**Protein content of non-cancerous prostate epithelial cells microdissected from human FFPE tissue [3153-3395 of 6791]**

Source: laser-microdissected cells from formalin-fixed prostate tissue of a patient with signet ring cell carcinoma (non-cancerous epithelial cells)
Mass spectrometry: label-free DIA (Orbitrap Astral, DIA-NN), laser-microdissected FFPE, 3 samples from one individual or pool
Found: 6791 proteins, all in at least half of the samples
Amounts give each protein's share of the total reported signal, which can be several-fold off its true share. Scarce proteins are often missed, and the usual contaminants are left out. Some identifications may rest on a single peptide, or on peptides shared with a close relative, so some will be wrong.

EXOSC3 – Exosome complex component RRP40	35 ppm
IGHV3-15/IGHV3-73/IGHV3-72 – Immunoglobulin heavy variable 3-15	35 ppm
NDUFS7 – NADH dehydrogenase [ubiquinone] iron-sulfur protein 7, mitochondrial	35 ppm
RIOX1 – Ribosomal oxygenase 1	35 ppm
BCS1L – Mitochondrial chaperone BCS1	35 ppm
GPT2 – Alanine aminotransferase 2	35 ppm
RAB22A – Ras-related protein Rab-22A	35 ppm
MKKS – Alternative protein MKKS	35 ppm
CD99 – CD99 antigen	35 ppm
YTHDF2 – YTH domain-containing family protein 2	35 ppm
ZNF738 – Zinc finger protein 738	35 ppm
NUP210 – Nuclear pore membrane glycoprotein 210	35 ppm
BLOC1S2 – Biogenesis of lysosome-related organelles complex 1 subunit 2	35 ppm
RUFY1 – RUN and FYVE domain-containing protein 1	35 ppm
CRB3 – Protein crumbs homolog 3	35 ppm
NDRG4 – Protein NDRG4	35 ppm
EXOSC2 – Exosome complex component RRP4	35 ppm
LRATD2 – Protein LRATD2	35 ppm
CORO7 – Coronin-7	35 ppm
TES – Testin	35 ppm
AFM – Afamin	35 ppm
IGFBP7 – Insulin-like growth factor-binding protein 7	35 ppm
WDFY1 – WD repeat and FYVE domain-containing protein 1	35 ppm
CYP4F2 – Cytochrome P450 4F2	35 ppm
PRKRA – Interferon-inducible double-stranded RNA-dependent protein kinase activator A	35 ppm
SERPINA4 – Kallistatin	35 ppm
MRPS26 – Small ribosomal subunit protein mS26	35 ppm
ASMTL – Probable bifunctional dTTP/UTP pyrophosphatase/methyltransferase protein	35 ppm
RAB8B – Ras-related protein Rab-8B	35 ppm
CYTH2 – Cytohesin-2	35 ppm
RALBP1 – RalA-binding protein 1	35 ppm
HSPA14 – Heat shock 70 kDa protein 14	35 ppm
TMEM30A – Cell cycle control protein 50A	35 ppm
AMFR – E3 ubiquitin-protein ligase AMFR	35 ppm
TGOLN2 – Trans-Golgi network integral membrane protein 2	35 ppm
ZNF22 – Zinc finger protein 22	35 ppm
MT-ND1 – NADH-ubiquinone oxidoreductase chain 1	35 ppm
MFSD4A – Major facilitator superfamily domain-containing protein 4A	34 ppm
SHPK – Sedoheptulokinase	34 ppm
RETREG3 – Reticulophagy regulator 3	34 ppm
TAOK3 – Serine/threonine-protein kinase TAO3	34 ppm
MARCKSL1 – MARCKS-related protein	34 ppm
ZNRD2 – Protein ZNRD2	34 ppm
NUDT12 – NAD-capped RNA hydrolase NUDT12	34 ppm
FLNC – Filamin-C	34 ppm
LZTFL1 – Leucine zipper transcription factor-like protein 1	34 ppm
MYBBP1A – Myb-binding protein 1A	34 ppm
SMPD4 – Sphingomyelin phosphodiesterase 4	34 ppm
ADK – Adenosine kinase	34 ppm
MAN1B1 – Endoplasmic reticulum mannosyl-oligosaccharide 1,2-alpha-mannosidase	34 ppm
MEMO1 – Protein MEMO1	34 ppm
ATAD1 – Outer mitochondrial transmembrane helix translocase	34 ppm
NCKIPSD – NCK-interacting protein with SH3 domain	34 ppm
EGFR – Epidermal growth factor receptor	34 ppm
SMARCC1 – SWI/SNF complex subunit SMARCC1	34 ppm
MT-ATP6 – ATP synthase F(0) complex subunit a	34 ppm
SUPT6H – Transcription elongation factor SPT6	34 ppm
SYMPK – Symplekin	34 ppm
DBNL – Drebrin-like protein	34 ppm
ALDH1L2 – Mitochondrial 10-formyltetrahydrofolate dehydrogenase	34 ppm
HSF1 – Heat shock factor protein 1	34 ppm
WDR37 – WD repeat-containing protein 37	34 ppm
MT-ND6 – NADH-ubiquinone oxidoreductase chain 6	34 ppm
GAPVD1 – GTPase-activating protein and VPS9 domain-containing protein 1	34 ppm
TSNAX – Translin-associated protein X	34 ppm
BLOC1S3 – Biogenesis of lysosome-related organelles complex 1 subunit 3	34 ppm
PNKP – Bifunctional polynucleotide phosphatase/kinase	34 ppm
SGTA – Small glutamine-rich tetratricopeptide repeat-containing protein alpha	34 ppm
SCAF1 – Splicing factor, arginine/serine-rich 19	34 ppm
MRPL2 – Large ribosomal subunit protein uL2m	34 ppm
TRAPPC6B – Trafficking protein particle complex subunit 6B	34 ppm
POLR3A – DNA-directed RNA polymerase III subunit RPC1	34 ppm
JMJD7 – Bifunctional peptidase and (3S)-lysyl hydroxylase JMJD7	34 ppm
MYD88 – Myeloid differentiation primary response protein MyD88	34 ppm
MLYCD – Malonyl-CoA decarboxylase, mitochondrial	34 ppm
AOC3 – Amine oxidase [copper-containing] 3	34 ppm
WASHC3 – WASH complex subunit 3	34 ppm
CASP7 – Caspase-7	34 ppm
ENOPH1 – Enolase-phosphatase E1	34 ppm
CYRIB – CYFIP-related Rac1 interactor B	34 ppm
MALT1 – Mucosa-associated lymphoid tissue lymphoma translocation protein 1	34 ppm
LRP1 – Prolow-density lipoprotein receptor-related protein 1	34 ppm
HMOX2 – Heme oxygenase 2	34 ppm
CDKN2AIP – CDKN2A-interacting protein	34 ppm
DIS3 – Exosome complex exonuclease RRP44	34 ppm
RIDA – 2-iminobutanoate/2-iminopropanoate deaminase	34 ppm
TDP2 – Tyrosyl-DNA phosphodiesterase 2	34 ppm
PLEKHM2 – Pleckstrin homology domain-containing family M member 2	34 ppm
OSBPL9 – Oxysterol-binding protein-related protein 9	34 ppm
SUGP2 – SURP and G-patch domain-containing protein 2	34 ppm
MB – Myoglobin	33 ppm
DGKA – Diacylglycerol kinase alpha	33 ppm
CSTF1 – Cleavage stimulation factor subunit 1	33 ppm
EXOSC6 – Exosome complex component MTR3	33 ppm
DNAJC19 – Mitochondrial import inner membrane translocase subunit TIM14	33 ppm
DSC2 – Desmocollin-2	33 ppm
NXN – Nucleoredoxin	33 ppm
VILL – Villin-like protein	33 ppm
SEPTIN3 – Neuronal-specific septin-3	33 ppm
PYCARD – Apoptosis-associated speck-like protein containing a CARD	33 ppm
GPR89A/GPR89B – Golgi pH regulator A	33 ppm
KDM3B – Lysine-specific demethylase 3B	33 ppm
ITPA – Inosine triphosphate pyrophosphatase	33 ppm
NDUFB1 – NADH dehydrogenase [ubiquinone] 1 beta subcomplex subunit 1	33 ppm
UBE2H – Ubiquitin-conjugating enzyme E2 H	33 ppm
UQCC2 – Ubiquinol-cytochrome c reductase complex assembly factor 2	33 ppm
MRPL40 – Large ribosomal subunit protein mL40	33 ppm
ZNF638 – Zinc finger protein 638	33 ppm
ARFGAP1 – ADP-ribosylation factor GTPase-activating protein 1	33 ppm
POF1B – Protein POF1B	33 ppm
MRPL13 – Large ribosomal subunit protein uL13m	33 ppm
TRMT1L – tRNA (guanine(27)-N(2))-dimethyltransferase	33 ppm
MRPL14 – Large ribosomal subunit protein uL14m	33 ppm
VPS39 – Vam6/Vps39-like protein	33 ppm
PIKFYVE – 1-phosphatidylinositol 3-phosphate 5-kinase	33 ppm
TMX2 – Thioredoxin-related transmembrane protein 2	33 ppm
VTI1A – Vesicle transport through interaction with t-SNAREs homolog 1A	33 ppm
CNNM3 – Metal transporter CNNM3	33 ppm
HSDL1 – Inactive hydroxysteroid dehydrogenase-like protein 1	33 ppm
UPF2 – Regulator of nonsense transcripts 2	33 ppm
TERF2IP – Telomeric repeat-binding factor 2-interacting protein 1	33 ppm
MFSD10 – Major facilitator superfamily domain-containing protein 10	33 ppm
ARL2 – ADP-ribosylation factor-like protein 2	33 ppm
UBE2L3 – Ubiquitin-conjugating enzyme E2 L3	33 ppm
AGPAT3 – 1-acyl-sn-glycerol-3-phosphate acyltransferase gamma	33 ppm
DENND4C – DENN domain-containing protein 4C	33 ppm
MTOR – Serine/threonine-protein kinase mTOR	33 ppm
MAPK14 – Mitogen-activated protein kinase 14	33 ppm
COMMD5 – COMM domain-containing protein 5	33 ppm
PSMF1 – Proteasome inhibitor PI31 subunit	33 ppm
SWAP70 – Switch-associated protein 70	33 ppm
MRPS18B – Small ribosomal subunit protein mS40	33 ppm
SREK1 – Splicing regulatory glutamine/lysine-rich protein 1	33 ppm
ANO10 – Anoctamin-10	33 ppm
ERGIC2 – Endoplasmic reticulum-Golgi intermediate compartment protein 2	33 ppm
TMEM115 – Transmembrane protein 115	33 ppm
FNDC3A – Fibronectin type-III domain-containing protein 3A	33 ppm
IGLV1-47 – Immunoglobulin lambda variable 1-47	33 ppm
CADPS2 – Calcium-dependent secretion activator 2	33 ppm
NCBP2 – Nuclear cap-binding protein subunit 2	33 ppm
PLIN5 – Perilipin-5	33 ppm
PDCD11 – Protein RRP5 homolog	33 ppm
FUCA2 – Plasma alpha-L-fucosidase	33 ppm
NOP16 – Nucleolar protein 16	33 ppm
TRIM22 – E3 ubiquitin-protein ligase TRIM22	33 ppm
BET1 – BET1 homolog	33 ppm
TBL3 – Transducin beta-like protein 3	33 ppm
COL4A6 – Collagen alpha-6(IV) chain	33 ppm
PNPLA6 – Patatin-like phospholipase domain-containing protein 6	33 ppm
CARS2 – Probable cysteine--tRNA ligase, mitochondrial	33 ppm
CHM – Rab proteins geranylgeranyltransferase component A 1	33 ppm
ALOX5AP – Arachidonate 5-lipoxygenase-activating protein	33 ppm
PHF8 – Histone lysine demethylase PHF8	33 ppm
SH3PXD2B – SH3 and PX domain-containing protein 2B	32 ppm
ITIH4 – Inter-alpha-trypsin inhibitor heavy chain H4	32 ppm
TRIB3 – Tribbles homolog 3	32 ppm
VPS16 – Vacuolar protein sorting-associated protein 16 homolog	32 ppm
RBM12B – RNA-binding protein 12B	32 ppm
CACNA2D4 – Isoform of Q7Z3S7, Calcium voltage-gated channel auxiliary subunit alpha2delta 4	32 ppm
MEPCE – 7SK snRNA methylphosphate capping enzyme	32 ppm
NOP2 – 28S rRNA (cytosine(4447)-C(5))-methyltransferase	32 ppm
MRPL55 – Large ribosomal subunit protein mL55	32 ppm
LDAH – Lipid droplet-associated hydrolase	32 ppm
NAAA – N-acylethanolamine-hydrolyzing acid amidase	32 ppm
INTS1 – Integrator complex subunit 1	32 ppm
TMBIM1 – Protein lifeguard 3	32 ppm
UCKL1 – Uridine-cytidine kinase-like 1	32 ppm
NHP2 – H/ACA ribonucleoprotein complex subunit 2	32 ppm
RUNDC1 – RUN domain-containing protein 1	32 ppm
ATPAF2 – ATP synthase mitochondrial F1 complex assembly factor 2	32 ppm
EMC6 – ER membrane protein complex subunit 6	32 ppm
PARS2 – Probable proline--tRNA ligase, mitochondrial	32 ppm
DPF2 – Zinc finger protein ubi-d4	32 ppm
MRPS12 – Small ribosomal subunit protein uS12m	32 ppm
MIOS – GATOR2 complex protein MIOS	32 ppm
NAALADL2 – Inactive N-acetylated-alpha-linked acidic dipeptidase-like protein 2	32 ppm
SERPINF2 – Alpha-2-antiplasmin	32 ppm
FHL1 – Four and a half LIM domains protein 1	32 ppm
HOXB13 – Homeobox protein Hox-B13	32 ppm
COQ8A – Atypical kinase COQ8A, mitochondrial	32 ppm
CRACR2A – EF-hand calcium-binding domain-containing protein 4B	32 ppm
SORBS3 – Vinexin	32 ppm
MRRF – Ribosome-recycling factor, mitochondrial	32 ppm
NTMT1 – N-terminal Xaa-Pro-Lys N-methyltransferase 1	32 ppm
NRBP1 – Nuclear receptor-binding protein	32 ppm
CLPX – ATP-dependent clpX-like chaperone, mitochondrial	32 ppm
THBS1 – Thrombospondin-1	32 ppm
PALS1 – Protein PALS1	32 ppm
DRAP1 – Dr1-associated corepressor	32 ppm
PIN4 – Peptidyl-prolyl cis-trans isomerase NIMA-interacting 4	32 ppm
OCLN – Occludin	32 ppm
UBR2 – E3 ubiquitin-protein ligase UBR2	32 ppm
RALGAPB – Ral GTPase-activating protein subunit beta	32 ppm
PGGT1B – Geranylgeranyl transferase type-1 subunit beta	32 ppm
ADPGK – ADP-dependent glucokinase	32 ppm
CHORDC1 – Cysteine and histidine-rich domain-containing protein 1	32 ppm
SURF1 – Surfeit locus protein 1	32 ppm
THOC3 – THO complex subunit 3	32 ppm
TOR1AIP2 – Torsin-1A-interacting protein 2	32 ppm
PPM1B – Protein phosphatase 1B	32 ppm
YARS2 – Tyrosine--tRNA ligase, mitochondrial	32 ppm
TRPT1 – tRNA 2'-phosphotransferase 1	32 ppm
TUBB6 – Tubulin beta-6 chain	32 ppm
HECTD1 – E3 ubiquitin-protein ligase HECTD1	31 ppm
DOCK7 – Dedicator of cytokinesis protein 7	31 ppm
P4HA1 – Prolyl 4-hydroxylase subunit alpha-1	31 ppm
CERS2 – Ceramide synthase 2	31 ppm
FBLN2 – Fibulin-2	31 ppm
PICK1 – PRKCA-binding protein	31 ppm
CAMK2G – Calcium/calmodulin-dependent protein kinase type II subunit gamma	31 ppm
CBFB – Core-binding factor subunit beta	31 ppm
ARL6IP4 – ADP-ribosylation factor-like protein 6-interacting protein 4	31 ppm
NARS2 – Asparaginyl-tRNA synthetase	31 ppm
RBBP5 – Retinoblastoma-binding protein 5	31 ppm
LEO1 – RNA polymerase-associated protein LEO1	31 ppm
NR2C2AP – Nuclear receptor 2C2-associated protein	31 ppm
PAWR – PRKC apoptosis WT1 regulator protein	31 ppm
LSM1 – U6 snRNA-associated Sm-like protein LSm1	31 ppm
ABCB10 – ATP-binding cassette sub-family B member 10, mitochondrial	31 ppm
APOH – Beta-2-glycoprotein 1	31 ppm
NHLRC3 – NHL repeat-containing protein 3	31 ppm
QPCTL – Glutaminyl-peptide cyclotransferase-like protein	31 ppm
HLA-DRA – HLA class II histocompatibility antigen, DR alpha chain	31 ppm
TRIM56 – E3 ubiquitin-protein ligase TRIM56	31 ppm
PLLP – Plasmolipin	31 ppm
HLTF – Helicase-like transcription factor	31 ppm
ELMO2 – Engulfment and cell motility protein 2	31 ppm
FAM83H – Protein FAM83H	31 ppm
CCDC174 – Coiled-coil domain-containing protein 174	31 ppm
TRMT61A – tRNA (adenine(58)-N(1))-methyltransferase catalytic subunit TRMT61A	31 ppm
MYADM – Myeloid-associated differentiation marker	31 ppm
FMOD – Fibromodulin	31 ppm
FAM3A – Protein FAM3A	31 ppm
ANKS1A – Ankyrin repeat and SAM domain-containing protein 1A	31 ppm
RPL39/RPL39P5 – Large ribosomal subunit protein eL39	31 ppm
WIPF2 – WAS/WASL-interacting protein family member 2	31 ppm
ASCC3 – Activating signal cointegrator 1 complex subunit 3	31 ppm
DHX36 – ATP-dependent DNA/RNA helicase DHX36	31 ppm
PPHLN1 – Periphilin-1	31 ppm
ATXN7L3B – Ataxin-7-like protein 3B	31 ppm
NUDT8 – Mitochondrial coenzyme A diphosphatase NUDT8	31 ppm
CDK18 – Cyclin-dependent kinase 18	31 ppm
NUP62 – Nuclear pore glycoprotein p62	31 ppm